Title: Os01g0575500 Os01g0575500 protein, Oryza sativa [A0A0P0V4C5]

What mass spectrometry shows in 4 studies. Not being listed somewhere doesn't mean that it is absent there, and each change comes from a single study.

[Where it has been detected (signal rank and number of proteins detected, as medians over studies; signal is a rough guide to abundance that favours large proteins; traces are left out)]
• leaf: #3900 of 7500 (3 studies, 3500 to 4300)
• shoot: #3000 of 4300 (1 study)
• seed: #4200 of 6000 (1 study)

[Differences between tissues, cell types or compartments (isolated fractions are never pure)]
• seed vs leaf — Oryza sativa — 1.7× lower (n=3)